flgH, Flagellar L-ring protein in Escherichia coli [P0A6S0]

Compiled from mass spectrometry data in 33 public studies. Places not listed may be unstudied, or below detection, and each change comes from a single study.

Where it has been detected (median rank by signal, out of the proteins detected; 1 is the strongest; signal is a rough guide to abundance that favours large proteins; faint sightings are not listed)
cultured cells — no. 680 of 1800 (25 studies, middle half 490 to 970)
cultured cells (Escherichia coli with Piromyces finnis) — no. 730 of 1600 (1 study)
biofilm — no. 1000 of 2100 (2 studies, 810 to 1200)

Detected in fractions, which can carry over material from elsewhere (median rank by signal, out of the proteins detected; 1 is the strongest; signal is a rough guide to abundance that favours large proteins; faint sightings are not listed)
cultured cells, extracellular vesicles — no. 86 of 580 (1 study)

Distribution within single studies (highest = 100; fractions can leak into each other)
fractions of cultured cells: membrane vesicles 100, membrane vesicles, gradient fraction 10 96, membrane vesicles, gradient fraction 8 95, membrane vesicles, gradient fraction 7 69, down to membrane vesicles, gradient fraction 2 14

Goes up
hfq deletion vs wild type — Escherichia coli K-12 MG1655 cells grown in Gutnick minimal medium and nitrogen-starved for 24 h — 4.2-fold (n=3)
nitroxoline-resistant mutant M7 vs wild type — Escherichia coli ATCC 25922 grown to early stationary phase in Mueller-Hinton broth — 1.6-fold (n=4)
recA deletion vs wild type, both treated with ciprofloxacin — Escherichia coli ATCC 25922 cultures in LB medium — 2-fold (n=6)
mnmA deletion vs wild type — Escherichia coli BW25113 cells grown anaerobically in LB with nitrate — 1.6-fold (n=3)

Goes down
periplasmic hGH production (OmpA signal peptide) vs empty vector — Escherichia coli W3110 Δrha cells carrying a rhamnose-inducible expression vector, grown in LB — 1.9-fold (n=3)
nitroxoline-resistant mutant M10 vs wild type — Escherichia coli ATCC 25922 grown to early stationary phase in Mueller-Hinton broth — quantified only in wild type (n=4)
tusA deletion vs wild type — Escherichia coli BW25113 cells grown anaerobically in LB with nitrate — quantified only in wild type (n=3)
stationary phase (22 h) vs exponential phase (3 h) — Escherichia coli BLR(DE3) cells grown in Luria Bertani broth — 11-fold (n=5)
tolC ybjP double deletion vs wild type, exponential phase — Escherichia coli BW25113 cells grown in Mueller Hinton broth, exponential phase — 44-fold (n=3)
tolC ybjP double deletion vs wild type, stationary phase — Escherichia coli BW25113 cells grown in Mueller Hinton broth, stationary phase — 48-fold (n=3)

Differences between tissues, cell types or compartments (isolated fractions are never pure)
outer membrane vesicles vs parent whole bacteria — Escherichia coli cultured cells — quantified only in OMVs (n=3)